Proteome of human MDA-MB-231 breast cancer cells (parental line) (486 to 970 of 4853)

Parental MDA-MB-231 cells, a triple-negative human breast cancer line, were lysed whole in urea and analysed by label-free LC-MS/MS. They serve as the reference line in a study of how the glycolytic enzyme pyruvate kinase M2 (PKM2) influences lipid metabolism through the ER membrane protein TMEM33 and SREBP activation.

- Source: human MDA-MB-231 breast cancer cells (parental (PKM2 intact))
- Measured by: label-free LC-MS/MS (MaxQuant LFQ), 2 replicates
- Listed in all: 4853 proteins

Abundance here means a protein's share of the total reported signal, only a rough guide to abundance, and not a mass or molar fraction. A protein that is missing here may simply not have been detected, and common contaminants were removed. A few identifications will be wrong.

Plasma membrane calcium-transporting ATPase 1 (ATP2B1): 0.042%; Small ribosomal subunit protein eS21 (RPS21): 0.042%; ATP-binding cassette sub-family F member 1 (ABCF1): 0.042%; Nuclear autoantigenic sperm protein (NASP): 0.042%; Small ribosomal subunit protein eS28 (RPS28): 0.042%; Serine/arginine-rich splicing factor 3 (SRSF3): 0.042%; F-actin-capping protein subunit alpha-1 (CAPZA1): 0.041%; Dynactin subunit 1 (DCTN1): 0.041%; Serine--tRNA ligase, cytoplasmic (SARS1): 0.041%; Dihydropyrimidinase-related protein 2 (DPYSL2): 0.04%; NPC intracellular cholesterol transporter 1 (NPC1): 0.04%; Nuclear pore complex protein Nup93 (NUP93): 0.04%; Cytochrome b-c1 complex subunit 2, mitochondrial (UQCRC2): 0.04%; Small ribosomal subunit protein uS10 (RPS20): 0.04%; 26S proteasome regulatory subunit 6B (PSMC4): 0.04%; Ras-related protein Rab-5C (RAB5C): 0.04%; Poly(U)-binding-splicing factor PUF60 (PUF60): 0.04%; Sulfide:quinone oxidoreductase, mitochondrial (SQOR): 0.04%; Small ribosomal subunit protein eS24 (RPS24): 0.04%; 2-oxoglutarate dehydrogenase complex component E1 (OGDH): 0.04%; Paraspeckle component 1 (PSPC1): 0.04%; Cytochrome b-c1 complex subunit 1, mitochondrial (UQCRC1): 0.039%; Coatomer subunit delta (ARCN1): 0.039%; Protein DEK (DEK): 0.039%; Mitochondrial import receptor subunit TOM70 (TOMM70): 0.039%; RNA-binding protein 14 (RBM14): 0.039%; Mitochondrial adenyl nucleotide antiporter SLC25A24 (SLC25A24): 0.039%; Tissue factor (F3): 0.039%.
3-hydroxyacyl-CoA dehydrogenase type-2 (HSD17B10): 0.039%; RNA-binding protein FXR1 (FXR1): 0.039%; Double-stranded RNA-specific adenosine deaminase (ADAR): 0.039%; Large ribosomal subunit protein eL22 (RPL22): 0.039%; Ras-related C3 botulinum toxin substrate 1 (RAC1): 0.039%; Cathepsin D (CTSD): 0.039%; Caveolae-associated protein 1 (CAVIN1): 0.039%; Actin-related protein 2/3 complex subunit 2 (ARPC2): 0.038%; Tubulin-specific chaperone A (TBCA): 0.038%; Enoyl-CoA hydratase, mitochondrial (ECHS1): 0.038%; FACT complex subunit SSRP1 (SSRP1): 0.038%; Tubulin alpha-1A chain (TUBA1A/TUBA3E): 0.038%; SWI/SNF-related matrix-associated actin-dependent regulator of chromatin subfamily A member 5 (SMARCA5): 0.038%; Gamma-interferon-inducible protein 16 (IFI16): 0.038%; Splicing factor U2AF 65 kDa subunit (U2AF2): 0.038%; Cold shock domain-containing protein E1 (CSDE1): 0.038%; SUMO-conjugating enzyme UBC9 (UBE2I): 0.038%; Aspartate aminotransferase, cytoplasmic (GOT1): 0.038%; Thyroid hormone receptor-associated protein 3 (THRAP3): 0.038%; Serine/arginine-rich splicing factor 7 (SRSF7): 0.038%; Protein ERGIC-53 (LMAN1): 0.038%; Small ribosomal subunit protein eS27 (RPS27): 0.038%; Pyruvate carboxylase, mitochondrial (PC): 0.037%; UV excision repair protein RAD23 homolog B (RAD23B): 0.037%; GMP synthase [glutamine-hydrolyzing] (GMPS): 0.037%; Proteasome subunit alpha type-3 (PSMA3): 0.037%; Aconitate hydratase, mitochondrial (ACO2): 0.037%; Alanine--tRNA ligase, cytoplasmic (AARS1): 0.037%.
Alpha-centractin (ACTR1A): 0.037%; Peroxiredoxin-5, mitochondrial (PRDX5): 0.037%; NADH-ubiquinone oxidoreductase 75 kDa subunit, mitochondrial (NDUFS1): 0.037%; Inhibitor of nuclear factor kappa-B kinase-interacting protein (IKBIP): 0.037%; ATP-binding cassette sub-family E member 1 (ABCE1): 0.037%; Ubiquitin-associated protein 2-like (UBAP2L): 0.037%; E3 ubiquitin-protein ligase UBR4 (UBR4): 0.036%; CD166 antigen (ALCAM): 0.036%; Eukaryotic translation initiation factor 3 subunit G (EIF3G): 0.036%; Cytochrome c oxidase subunit 2 (MT-CO2): 0.036%; CD59 glycoprotein (CD59): 0.036%; 26S proteasome regulatory subunit 6A (PSMC3): 0.036%; Nuclear pore complex protein Nup155 (NUP155): 0.036%; eIF5-mimic protein 2 (BZW1): 0.036%; ADP/ATP translocase 2 (SLC25A5): 0.036%; Proteasome subunit alpha type-4 (PSMA4): 0.036%; Ribosome biogenesis protein BRX1 homolog (BRIX1): 0.036%; Dolichyl-diphosphooligosaccharide--protein glycosyltransferase 48 kDa subunit (DDOST): 0.036%; Heterogeneous nuclear ribonucleoprotein U-like protein 1 (HNRNPUL1): 0.036%; Lysine--tRNA ligase (KARS1): 0.036%; Tyrosine-protein phosphatase non-receptor type 11 (PTPN11): 0.036%; Calpain-2 catalytic subunit (CAPN2): 0.036%; Nucleolar protein 58 (NOP58): 0.036%; Dynein light chain 1, cytoplasmic (DYNLL1): 0.035%; Synaptic vesicle membrane protein VAT-1 homolog (VAT1): 0.035%; Tissue-type plasminogen activator (PLAT): 0.035%; Serine/arginine-rich splicing factor 1 (SRSF1): 0.035%; Cell cycle and apoptosis regulator protein 2 (CCAR2): 0.035%.
DNA topoisomerase 2-alpha (TOP2A): 0.035%; Mitochondrial import inner membrane translocase subunit TIM44 (TIMM44): 0.035%; N-alpha-acetyltransferase 15, NatA auxiliary subunit (NAA15): 0.035%; AP-2 complex subunit alpha-1 (AP2A1): 0.035%; 26S proteasome regulatory subunit 10B (PSMC6): 0.035%; ADP-ribosylation factor 4 (ARF4): 0.035%; Protein mago nashi homolog (MAGOH): 0.035%; Scaffold attachment factor B1 (SAFB): 0.035%; Small ribosomal subunit protein eS10 (RPS10): 0.034%; Heterogeneous nuclear ribonucleoprotein H3 (HNRNPH3): 0.034%; Tyrosine-protein phosphatase non-receptor type 1 (PTPN1): 0.034%; Transmembrane emp24 domain-containing protein 10 (TMED10): 0.034%; Coatomer subunit gamma-1 (COPG1): 0.034%; Integrin alpha-3 (ITGA3): 0.034%; Structural maintenance of chromosomes protein 1A (SMC1A): 0.034%; Dynamin-like GTPase OPA1, mitochondrial (OPA1): 0.034%; Acidic leucine-rich nuclear phosphoprotein 32 family member A (ANP32A): 0.034%; Ran GTPase-activating protein 1 (RANGAP1): 0.034%; Proteasome subunit alpha type-2 (PSMA2): 0.034%; Myb-binding protein 1A (MYBBP1A): 0.034%; RNA cytosine C(5)-methyltransferase NSUN2 (NSUN2): 0.034%; Coactosin-like protein (COTL1): 0.034%; Chromobox protein homolog 3 (CBX3): 0.034%; Vacuolar protein sorting-associated protein 35 (VPS35): 0.034%; Proteasome subunit beta type-3 (PSMB3): 0.034%; Myristoylated alanine-rich C-kinase substrate (MARCKS): 0.034%; Caveolin-1 (CAV1): 0.034%; Probable ATP-dependent RNA helicase DDX17 (DDX17): 0.033%.
Activated RNA polymerase II transcriptional coactivator p15 (SUB1): 0.033%; Metallothionein-1X (MT1X): 0.033%; Splicing factor 1 (SF1): 0.033%; Clathrin light chain A (CLTA): 0.033%; CUB domain-containing protein 1 (CDCP1): 0.033%; Eukaryotic translation initiation factor 4H (EIF4H): 0.033%; 5'-3' exoribonuclease 2 (XRN2): 0.033%; Serine/arginine-rich splicing factor 6 (SRSF6): 0.033%; Atlastin-3 (ATL3): 0.033%; Methionine aminopeptidase 2 (METAP2): 0.033%; Cation-independent mannose-6-phosphate receptor (IGF2R): 0.033%; Src substrate cortactin (CTTN): 0.033%; Long-chain-fatty-acid--CoA ligase 4 (ACSL4): 0.033%; Septin-11 (SEPTIN11): 0.033%; UDP-N-acetylhexosamine pyrophosphorylase (UAP1): 0.033%; Small ubiquitin-related modifier 2 (SUMO2): 0.033%; Phosphatidylinositol-binding clathrin assembly protein (PICALM): 0.032%; U1 small nuclear ribonucleoprotein A (SNRPA): 0.032%; Lon protease homolog, mitochondrial (LONP1): 0.032%; GTP-binding protein 4 (GTPBP4): 0.032%; Transportin-1 (TNPO1): 0.032%; Vesicle-trafficking protein SEC22b (SEC22B): 0.032%; Adipocyte plasma membrane-associated protein (APMAP): 0.032%; Serine/arginine repetitive matrix protein 2 (SRRM2): 0.032%; Serine/threonine-protein phosphatase 2A catalytic subunit beta isoform (PPP2CB): 0.032%; 26S proteasome non-ATPase regulatory subunit 12 (PSMD12): 0.032%; Tyrosine--tRNA ligase, cytoplasmic (YARS1): 0.032%; Eukaryotic peptide chain release factor GTP-binding subunit ERF3A (GSPT1): 0.032%.
Exportin-5 (XPO5): 0.032%; Serine/arginine-rich splicing factor 9 (SRSF9): 0.032%; 26S proteasome non-ATPase regulatory subunit 6 (PSMD6): 0.032%; Peroxiredoxin-4 (PRDX4): 0.032%; Dynamin-2 (DNM2): 0.032%; Regulator of chromosome condensation (RCC1): 0.031%; Small ribosomal subunit protein eS26 (RPS26/RPS26P11): 0.031%; E3 ubiquitin/ISG15 ligase TRIM25 (TRIM25): 0.031%; ATP synthase peripheral stalk subunit b, mitochondrial (ATP5PB): 0.031%; Eukaryotic translation initiation factor 4 gamma 2 (EIF4G2): 0.031%; Splicing factor 3A subunit 3 (SF3A3): 0.031%; Serine/arginine-rich splicing factor 2 (SRSF2): 0.031%; KH domain-containing, RNA-binding, signal transduction-associated protein 1 (KHDRBS1): 0.031%; High mobility group protein B2 (HMGB2): 0.031%; Cysteine and histidine-rich domain-containing protein 1 (CHORDC1): 0.031%; Rho-related GTP-binding protein RhoG (RHOG): 0.031%; Small nuclear ribonucleoprotein Sm D1 (SNRPD1): 0.031%; Apoptosis inhibitor 5 (API5): 0.031%; Transcription factor A, mitochondrial (TFAM): 0.031%; Cystatin-B (CSTB): 0.031%; General vesicular transport factor p115 (USO1): 0.03%; Histone deacetylase 2 (HDAC2): 0.03%; Heterogeneous nuclear ribonucleoprotein D-like (HNRNPDL): 0.03%; NHP2-like protein 1 (SNU13): 0.03%; Spliceosome associated factor 3, U4/U6 recycling protein (SART3): 0.03%; Caprin-1 (CAPRIN1): 0.03%; Large ribosomal subunit protein eL43 (RPL37A): 0.03%; Succinate--CoA ligase [GDP-forming] subunit beta, mitochondrial (SUCLG2): 0.03%.
Serrate RNA effector molecule homolog (SRRT): 0.03%; Aminoacyl tRNA synthase complex-interacting multifunctional protein 1 (AIMP1): 0.03%; Acidic leucine-rich nuclear phosphoprotein 32 family member E (ANP32E): 0.03%; Protein phosphatase 1 regulatory subunit 12A (PPP1R12A): 0.03%; Very-long-chain 3-oxoacyl-CoA reductase (HSD17B12): 0.03%; Large ribosomal subunit protein uL29 (RPL35): 0.03%; Electron transfer flavoprotein subunit alpha, mitochondrial (ETFA): 0.03%; ATP-dependent 6-phosphofructokinase, liver type (PFKL): 0.03%; Proteasome activator complex subunit 1 (PSME1): 0.03%; PALM2-AKAP2 fusion protein (PALM2AKAP2): 0.03%; Ribosomal L1 domain-containing protein 1 (RSL1D1): 0.029%; Large ribosomal subunit protein eL34 (RPL34): 0.029%; Beta-2-microglobulin (B2M): 0.029%; CCHC-type zinc finger nucleic acid binding protein (CNBP): 0.029%; Probable ATP-dependent RNA helicase DDX6 (DDX6): 0.029%; Ras-related protein Rab-10 (RAB10): 0.029%; AP-2 complex subunit mu (AP2M1): 0.029%; Proteasome activator complex subunit 3 (PSME3): 0.029%; Metastasis-associated protein MTA2 (MTA2): 0.029%; Replication protein A 70 kDa DNA-binding subunit (RPA1): 0.029%; Enhancer of rudimentary homolog (ERH): 0.029%; Transcription factor BTF3 (BTF3): 0.029%; 1,4-alpha-glucan-branching enzyme (GBE1): 0.029%; Ubiquitin-conjugating enzyme E2 variant 1 (UBE2V1): 0.029%; UDP-glucose:glycoprotein glucosyltransferase 1 (UGGT1): 0.029%; Signal recognition particle subunit SRP72 (SRP72): 0.029%; Acidic leucine-rich nuclear phosphoprotein 32 family member B (ANP32B): 0.029%; Dihydrolipoyl dehydrogenase, mitochondrial (DLD): 0.029%.
Calpain small subunit 1 (CAPNS1): 0.029%; Chloride intracellular channel protein 4 (CLIC4): 0.029%; Signal recognition particle 14 kDa protein (SRP14): 0.029%; Major vault protein (MVP): 0.028%; Fructose-bisphosphate aldolase C (ALDOC): 0.028%; Vigilin (HDLBP): 0.028%; Cytochrome c oxidase subunit 4 isoform 1, mitochondrial (COX4I1): 0.028%; Gamma-enolase (ENO2): 0.028%; Farnesyl pyrophosphate synthase (FDPS): 0.028%; LIM domain and actin-binding protein 1 (LIMA1): 0.028%; Malectin (MLEC): 0.028%; Cyclin-dependent kinase 1 (CDK1): 0.028%; NudC domain-containing protein 1 (NUDCD1): 0.028%; Small ribosomal subunit protein uS12 (RPS23): 0.028%; Signal peptide peptidase (HM13): 0.028%; Insulin-like growth factor 2 mRNA-binding protein 2 (IGF2BP2): 0.028%; Ribose-phosphate pyrophosphokinase 1 (PRPS1): 0.027%; Hypoxanthine-guanine phosphoribosyltransferase (HPRT1): 0.027%; Proteasome subunit beta type-4 (PSMB4): 0.027%; Very-long-chain enoyl-CoA reductase (TECR): 0.027%; Adenylate kinase 2, mitochondrial (AK2): 0.027%; Dynactin subunit 2 (DCTN2): 0.027%; Splicing factor U2AF 35 kDa subunit (U2AF1/U2AF1L4): 0.027%; ATP synthase peripheral stalk subunit OSCP, mitochondrial (ATP5PO): 0.027%; U4/U6 small nuclear ribonucleoprotein Prp4 (PRPF4): 0.027%; Mannosyl-oligosaccharide glucosidase (MOGS): 0.027%; Sterol carrier protein 2 (SCP2): 0.027%; Glutamine--fructose-6-phosphate aminotransferase [isomerizing] 1 (GFPT1): 0.027%.
Mitotic checkpoint protein BUB3 (BUB3): 0.027%; Proteasome subunit beta type-5 (PSMB5): 0.027%; Large ribosomal subunit protein eL36 (RPL36): 0.027%; Fatty acid-binding protein 5 (FABP5): 0.027%; Transformer-2 protein homolog beta (TRA2B): 0.027%; Peptidyl-prolyl cis-trans isomerase-like 1 (PPIL1): 0.027%; Protein arginine N-methyltransferase 5 (PRMT5): 0.027%; Non-selective voltage-gated ion channel VDAC3 (VDAC3): 0.027%; Microtubule-associated protein 1B (MAP1B): 0.027%; Glutathione synthetase (GSS): 0.027%; Tubulin alpha-1C chain (TUBA1C): 0.027%; PDZ and LIM domain protein 5 (PDLIM5): 0.027%; Nuclear pore complex protein Nup205 (NUP205): 0.026%; DnaJ homolog subfamily A member 1 (DNAJA1): 0.026%; ATP synthase F(1) complex subunit gamma, mitochondrial (ATP5F1C): 0.026%; Dihydrolipoyllysine-residue succinyltransferase component of 2-oxoglutarate dehydrogenase complex, mitochondrial (DLST): 0.026%; Probable ATP-dependent RNA helicase DDX46 (DDX46): 0.026%; Protein-L-isoaspartate(D-aspartate) O-methyltransferase (PCMT1): 0.026%; RNA-binding protein 39 (RBM39): 0.026%; Bcl-2-associated transcription factor 1 (BCLAF1): 0.026%; Uroporphyrinogen decarboxylase (UROD): 0.026%; Prolyl 3-hydroxylase 1 (P3H1): 0.026%; Nuclear factor NF-kappa-B p100 subunit (NFKB2): 0.026%; Laminin subunit beta-3 (LAMB3): 0.026%; Cellular tumor antigen p53 (TP53): 0.026%; Proteasome subunit beta type-2 (PSMB2): 0.026%; 26S proteasome non-ATPase regulatory subunit 14 (PSMD14): 0.026%; Eukaryotic translation initiation factor 3 subunit K (EIF3K): 0.026%.
F-box only protein 11 (FBXO11): 0.025%; Protein SEC13 homolog (SEC13): 0.025%; Ras-related protein Rab-2A (RAB2A): 0.025%; H/ACA ribonucleoprotein complex subunit DKC1 (DKC1): 0.025%; Actin-like protein 6A (ACTL6A): 0.025%; Proteasome subunit beta type-7 (PSMB7): 0.025%; Protein TFG (TFG): 0.025%; Low-density lipoprotein receptor (LDLR): 0.025%; Cytoskeleton-associated protein 5 (CKAP5): 0.025%; Pre-mRNA-processing factor 6 (PRPF6): 0.025%; Putative RNA-binding protein Luc7-like 2 (LUC7L2): 0.025%; Signal recognition particle subunit SRP68 (SRP68): 0.025%; CYFIP-related Rac1 interactor B (CYRIB): 0.025%; Hsc70-interacting protein (ST13/ST13P5/ST13P4): 0.025%; S-adenosylmethionine synthase isoform type-2 (MAT2A): 0.025%; Destrin (DSTN): 0.025%; Neutral cholesterol ester hydrolase 1 (NCEH1): 0.025%; Casein kinase II subunit alpha (CSNK2A1): 0.024%; Ras-related protein Rap-1A (RAP1A): 0.024%; DNA mismatch repair protein Msh6 (MSH6): 0.024%; 26S proteasome non-ATPase regulatory subunit 7 (PSMD7): 0.024%; Large ribosomal subunit protein bL12m (MRPL12): 0.024%; 28S rRNA (cytosine(4447)-C(5))-methyltransferase (NOP2): 0.024%; Actin-related protein 2/3 complex subunit 4 (ARPC4): 0.024%; Transmembrane emp24 domain-containing protein 9 (TMED9): 0.024%; Eukaryotic peptide chain release factor subunit 1 (ETF1): 0.024%; Large ribosomal subunit protein eL29 (RPL29): 0.024%; Eukaryotic initiation factor 4A-II (EIF4A2): 0.024%.
Pleiotropic regulator 1 (PLRG1): 0.024%; 14-3-3 protein eta (YWHAH): 0.024%; Transducin beta-like protein 3 (TBL3): 0.024%; Guanine nucleotide-binding protein G(I)/G(S)/G(O) subunit gamma-12 (GNG12): 0.024%; Protein Niban 2 (NIBAN2): 0.024%; Cytoplasmic dynein 1 intermediate chain 2 (DYNC1I2): 0.024%; Cell division cycle 5-like protein (CDC5L): 0.024%; 4-trimethylaminobutyraldehyde dehydrogenase (ALDH9A1): 0.024%; UTP--glucose-1-phosphate uridylyltransferase (UGP2): 0.024%; Copine-1 (CPNE1): 0.024%; DNA (cytosine-5)-methyltransferase 1 (DNMT1): 0.024%; Adenylate kinase 4, mitochondrial (AK4): 0.024%; NSFL1 cofactor p47 (NSFL1C): 0.024%; Fatty acid CoA ligase Acsl3 (ACSL3): 0.024%; Importin subunit alpha-1 (KPNA2): 0.024%; Guanine nucleotide-binding protein G(I)/G(S)/G(T) subunit beta-2 (GNB2): 0.024%; Ras-related protein Rab-1B (RAB1B): 0.023%; Actin-related protein 2/3 complex subunit 3 (ARPC3): 0.023%; ATPase family AAA domain-containing protein 3A (ATAD3A/ATAD3B): 0.023%; Cytosolic acyl coenzyme A thioester hydrolase (ACOT7): 0.023%; Nuclear transport factor 2 (NUTF2): 0.023%; WD repeat-containing protein 43 (WDR43): 0.023%; Vesicle-fusing ATPase (NSF): 0.023%; DnaJ homolog subfamily A member 2 (DNAJA2): 0.023%; mRNA export factor RAE1 (RAE1): 0.023%; Cysteine and glycine-rich protein 1 (CSRP1): 0.023%; Ubiquitin thioesterase OTUB1 (OTUB1): 0.023%; SRA stem-loop-interacting RNA-binding protein, mitochondrial (SLIRP): 0.023%.
Membrane-bound acylglycerophosphatidylinositol O-acyltransferase MBOAT7 (MBOAT7): 0.023%; N-acetylneuraminate-9-phosphate synthase (NANS): 0.023%; Cell division control protein 42 homolog (CDC42): 0.023%; Small nuclear ribonucleoprotein F (SNRPF): 0.023%; U4/U6 small nuclear ribonucleoprotein Prp3 (PRPF3): 0.023%; Translocon-associated protein subunit delta (SSR4): 0.023%; Large ribosomal subunit protein eL38 (RPL38): 0.023%; TAR DNA-binding protein 43 (TARDBP): 0.023%; 26S proteasome non-ATPase regulatory subunit 4 (PSMD4): 0.023%; Copine-3 (CPNE3): 0.023%; BRCA2 and CDKN1A-interacting protein (BCCIP): 0.023%; Melanotransferrin (MELTF): 0.023%; Serine/threonine-protein phosphatase PGAM5, mitochondrial (PGAM5): 0.022%; Acyl-CoA-binding protein (DBI): 0.022%; Putative heat shock protein HSP 90-beta 2 (HSP90AB2P): 0.022%; Mitochondrial carrier homolog 2 (MTCH2): 0.022%; GDP-fucose protein O-fucosyltransferase 1 (POFUT1): 0.022%; Apoptotic chromatin condensation inducer in the nucleus (ACIN1): 0.022%; Cytoplasmic FMR1-interacting protein 1 (CYFIP1): 0.022%; ATP-dependent RNA helicase DDX18 (DDX18): 0.022%; Oxygen-dependent coproporphyrinogen-III oxidase, mitochondrial (CPOX): 0.022%; Ras-related protein Rab-14 (RAB14): 0.022%; Eukaryotic translation initiation factor 4B (EIF4B): 0.022%; Cytochrome c (CYCS): 0.022%; RNA-binding protein 8A (RBM8A): 0.022%; U4/U6.U5 tri-snRNP-associated protein 1 (SART1): 0.022%; Calpain-1 catalytic subunit (CAPN1): 0.022%; Procollagen-lysine,2-oxoglutarate 5-dioxygenase 1 (PLOD1): 0.022%.
PAT complex subunit CCDC47 (CCDC47): 0.022%; Sodium/potassium-transporting ATPase subunit beta-3 (ATP1B3): 0.022%; Asparagine--tRNA ligase, cytoplasmic (NARS1): 0.022%; Ribosome maturation protein SBDS (SBDS): 0.022%; U2 small nuclear ribonucleoprotein A' (SNRPA1): 0.022%; SH3 domain-binding glutamic acid-rich-like protein 3 (SH3BGRL3): 0.022%; Coronin-1B (CORO1B): 0.022%; UMP-CMP kinase (CMPK1): 0.021%; Xaa-Pro aminopeptidase 1 (XPNPEP1): 0.021%; Delta(3,5)-Delta(2,4)-dienoyl-CoA isomerase, mitochondrial (ECH1): 0.021%; RNA transcription, translation and transport factor protein (RTRAF): 0.021%; DAZ-associated protein 1 (DAZAP1): 0.021%; HEAT repeat-containing protein 1 (HEATR1): 0.021%; Ribosome biogenesis protein WDR12 (WDR12): 0.021%; Astrocytic phosphoprotein PEA-15 (PEA15): 0.021%; Elongin-B (ELOB): 0.021%; Stomatin-like protein 2, mitochondrial (STOML2): 0.021%; Spermine synthase (SMS): 0.021%; Ubiquitin carboxyl-terminal hydrolase 7 (USP7): 0.021%; Protein RCC2 (RCC2): 0.021%; Sodium/potassium-transporting ATPase subunit beta-1 (ATP1B1): 0.021%; Large ribosomal subunit protein eL42 (RPL36A): 0.021%; FAST kinase domain-containing protein 4 (TBRG4): 0.021%; DNA mismatch repair protein Msh2 (MSH2): 0.021%; Signal recognition particle 9 kDa protein (SRP9): 0.021%; Twinfilin-2 (TWF2): 0.021%; Sorbitol dehydrogenase (SORD): 0.021%; Protein transport protein Sec23B (SEC23B): 0.021%.
Eukaryotic translation initiation factor 2A (EIF2A): 0.021%; eIF5-mimic protein 1 (BZW2): 0.021%; Ubiquitin-like protein ISG15 (ISG15): 0.021%; SAP domain-containing ribonucleoprotein (SARNP): 0.021%; Ephrin type-A receptor 2 (EPHA2): 0.021%; Phenylalanine--tRNA ligase beta subunit (FARSB): 0.021%; pre-rRNA 2'-O-ribose RNA methyltransferase FTSJ3 (FTSJ3): 0.021%; Annexin A7 (ANXA7): 0.021%; Elongin-C (ELOC): 0.021%; U5 small nuclear ribonucleoprotein 40 kDa protein (SNRNP40): 0.021%; Glutathione S-transferase Mu 3 (GSTM3): 0.021%; Protein PRRC2C (PRRC2C): 0.021%; Nuclear pore complex protein Nup98-Nup96 (NUP98): 0.021%; Phenylalanine--tRNA ligase alpha subunit (FARSA): 0.021%; Myeloid-derived growth factor (MYDGF): 0.02%; Catechol O-methyltransferase (COMT): 0.02%; General transcription factor II-I (GTF2I): 0.02%; Pyruvate dehydrogenase E1 component subunit alpha, somatic form, mitochondrial (PDHA1): 0.02%; Tryptophan--tRNA ligase, cytoplasmic (WARS1): 0.02%; DNA replication licensing factor MCM3 (MCM3): 0.02%; U2 snRNP-associated SURP motif-containing protein (U2SURP): 0.02%; Mitochondrial import receptor subunit TOM34 (TOMM34): 0.02%; Vesicular integral-membrane protein VIP36 (LMAN2): 0.02%; Cleavage and polyadenylation specificity factor subunit 5 (NUDT21): 0.02%; Mitochondrial import receptor subunit TOM40 homolog (TOMM40): 0.02%; Double-stranded RNA-binding protein Staufen homolog 1 (STAU1): 0.02%; Dihydrolipoyllysine-residue acetyltransferase component of pyruvate dehydrogenase complex, mitochondrial (DLAT): 0.02%; Prosaposin (PSAP): 0.02%.
Electron transfer flavoprotein subunit beta (ETFB): 0.02%; Transmembrane emp24 domain-containing protein 4 (TMED4): 0.02%; Signal recognition particle subunit SRP54 (SRP54): 0.02%; Small nuclear ribonucleoprotein G (SNRPG/SNRPGP15): 0.02%; Cysteine--tRNA ligase, cytoplasmic (CARS1): 0.02%; Medium-chain specific acyl-CoA dehydrogenase, mitochondrial (ACADM): 0.02%; Matrix metalloproteinase-14 (MMP14): 0.02%; Isoleucine--tRNA ligase, mitochondrial (IARS2): 0.02%; Ubiquitin carboxyl-terminal hydrolase 5 (USP5): 0.02%; Thioredoxin-related transmembrane protein 1 (TMX1): 0.02%; D-dopachrome decarboxylase (DDT/DDTL): 0.02%; Histone H1.10 (H1-10): 0.02%; BOS complex subunit NOMO2 (NOMO2/NOMO3): 0.02%; Peptidyl-prolyl cis-trans isomerase FKBP3 (FKBP3): 0.02%; ATP-dependent RNA helicase DDX39A (DDX39A): 0.02%; Apoptosis-inducing factor 1, mitochondrial (AIFM1): 0.02%; Peroxisomal multifunctional enzyme type 2 (HSD17B4): 0.02%; Zinc finger RNA-binding protein (ZFR): 0.019%; General transcription factor IIF subunit 1 (GTF2F1): 0.019%; RNA-binding protein EWS (EWSR1): 0.019%; Nck-associated protein 1 (NCKAP1): 0.019%; Histone H1t (H1-6): 0.019%; WD repeat-containing protein 36 (WDR36): 0.019%; Peptidyl-prolyl cis-trans isomerase FKBP10 (FKBP10): 0.019%; High mobility group protein B3 (HMGB3): 0.019%; Voltage-gated monoatomic cation channel TMEM109 (TMEM109): 0.019%; Mitogen-activated protein kinase 1 (MAPK1): 0.019%; Regulator of nonsense transcripts 1 (UPF1): 0.019%.
DnaJ homolog subfamily B member 11 (DNAJB11): 0.019%; NADH dehydrogenase [ubiquinone] flavoprotein 1, mitochondrial (NDUFV1): 0.019%; Host cell factor 1 (HCFC1): 0.019%; Histone-binding protein RBBP4 (RBBP4): 0.019%; Glutaredoxin-3 (GLRX3): 0.019%; Procollagen galactosyltransferase 1 (COLGALT1): 0.019%; Kunitz-type protease inhibitor 2 (SPINT2): 0.019%; Sequestosome-1 (SQSTM1): 0.019%; Alpha-aminoadipic semialdehyde dehydrogenase (ALDH7A1): 0.019%; RNA-binding protein 25 (RBM25): 0.019%; Ras-related protein Rab-18 (RAB18): 0.019%; CD63 antigen (CD63): 0.019%; Ras GTPase-activating protein-binding protein 2 (G3BP2): 0.019%; Ras-related protein Ral-A (RALA): 0.019%; Cytochrome c oxidase subunit 5B, mitochondrial (COX5B): 0.019%; Plasminogen activator inhibitor 2 (SERPINB2): 0.019%; Ubiquitin-like modifier-activating enzyme 6 (UBA6): 0.019%; Deoxyuridine 5'-triphosphate nucleotidohydrolase, mitochondrial (DUT): 0.019%; CUGBP Elav-like family member 1 (CELF1): 0.019%; NEDD8-conjugating enzyme Ubc12 (UBE2M): 0.019%; Polyadenylate-binding protein 4 (PABPC4): 0.019%; Ubiquilin-1 (UBQLN1): 0.019%; Heterochromatin protein 1-binding protein 3 (HP1BP3): 0.019%; General transcription factor IIF subunit 2 (GTF2F2): 0.019%; DNA replication licensing factor MCM2 (MCM2): 0.018%; Annexin A4 (ANXA4): 0.018%; Glia maturation factor beta (GMFB): 0.018%; Splicing factor 3A subunit 2 (SF3A2): 0.018%.
Glucose-6-phosphate 1-dehydrogenase (G6PD): 0.018%; Interferon-induced protein with tetratricopeptide repeats 3 (IFIT3): 0.018%; Rab GDP dissociation inhibitor alpha (GDI1): 0.018%; Kinesin light chain 2 (KLC2): 0.018%; Nucleosome assembly protein 1-like 4 (NAP1L4): 0.018%; Probable ATP-dependent RNA helicase DDX47 (DDX47): 0.018%; Mitochondrial 2-oxoglutarate/malate carrier protein (SLC25A11): 0.018%; Prostaglandin G/H synthase 2 (PTGS2): 0.018%; Pinin (PNN): 0.018%; Transmembrane emp24 domain-containing protein 2 (TMED2): 0.018%; Pyruvate dehydrogenase E1 component subunit beta, mitochondrial (PDHB): 0.018%; Cullin-2 (CUL2): 0.018%; Nucleobindin-2 (NUCB2): 0.018%; Protein LYRIC (MTDH): 0.018%; Cell division cycle and apoptosis regulator protein 1 (CCAR1): 0.018%; S-phase kinase-associated protein 1 (SKP1): 0.018%; Cytosol aminopeptidase (LAP3): 0.018%; ATP synthase peripheral stalk subunit d, mitochondrial (ATP5PD): 0.018%; Signal recognition particle receptor subunit alpha (SRPRA): 0.018%; Dolichyl-diphosphooligosaccharide--protein glycosyltransferase subunit STT3A (STT3A): 0.018%; Monocarboxylate transporter 4 (SLC16A3): 0.018%; Succinate--CoA ligase [ADP/GDP-forming] subunit alpha, mitochondrial (SUCLG1): 0.018%; CTP synthase 1 (CTPS1): 0.018%; Cytochrome b5 type B (CYB5B): 0.018%; CDGSH iron-sulfur domain-containing protein 1 (CISD1): 0.018%; NAD(P) transhydrogenase, mitochondrial (NNT): 0.018%; Far upstream element-binding protein 3 (FUBP3): 0.018%; Torsin-1A-interacting protein 1 (TOR1AIP1): 0.018%.
Anillin (ANLN): 0.018%; Dual specificity mitogen-activated protein kinase kinase 1 (MAP2K1): 0.018%; AH receptor-interacting protein (AIP): 0.017%; Nuclear pore complex protein Nup153 (NUP153): 0.017%; Sorting nexin-3 (SNX3): 0.017%; Ribosome biogenesis protein BOP1 (BOP1): 0.017%; Pescadillo homolog (PES1): 0.017%; Alpha-soluble NSF attachment protein (NAPA): 0.017%; Fibronectin (FN1): 0.017%.